**Mitochondrial import receptor subunit TOM5 homolog (TOMM5) in Bos taurus**

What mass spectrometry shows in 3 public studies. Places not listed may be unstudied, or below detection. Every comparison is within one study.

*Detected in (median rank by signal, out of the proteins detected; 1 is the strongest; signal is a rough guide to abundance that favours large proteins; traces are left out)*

testis — no. 1800 of 4400 (1 study)
granulosa cells — no. 2500 of 4100 (1 study)

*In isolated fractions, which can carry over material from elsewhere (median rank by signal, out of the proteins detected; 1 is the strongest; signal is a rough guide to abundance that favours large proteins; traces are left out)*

heart, mitochondria — no. 660 of 3500 (1 study)